Endocannabinoids and N-acylethanolamines in arterial plasma of fetal sheep after gestation at high altitude versus low altitude

Pregnant ewes were kept at a high-altitude research station (3800 m) for more than 100 days to expose their fetuses to chronic gestational hypoxia. They were then brought back to low altitude for study, and fetal arterial plasma was compared with that of fetuses from ewes kept at low altitude. A targeted panel measured endocannabinoids such as anandamide and 2-arachidonoylglycerol, along with related N-acylethanolamines and acylglycerols. These lipid signals act through cannabinoid receptors and PPARs and are formed from membrane phospholipids.

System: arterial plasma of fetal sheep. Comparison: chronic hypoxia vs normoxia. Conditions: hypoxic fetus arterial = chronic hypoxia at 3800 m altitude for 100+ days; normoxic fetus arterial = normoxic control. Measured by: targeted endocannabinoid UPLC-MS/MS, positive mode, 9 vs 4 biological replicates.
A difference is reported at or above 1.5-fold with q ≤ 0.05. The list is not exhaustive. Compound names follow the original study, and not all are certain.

Of 14 compounds compared, none was higher and 3 lower in “hypoxic fetus arterial” than in “normoxic fetus arterial”.

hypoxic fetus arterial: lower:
Compound,Fold change
NAE 18:3,2.9×
NAE 18:1,2×
NAE 22:6,1.9×

The lower compounds in hypoxic fetuses all belong to one family: the N-acylethanolamines of alpha-linolenic, oleic and docosahexaenoic acids. These are made from N-acyl-phosphatidylethanolamines and broken down by fatty acid amide hydrolase.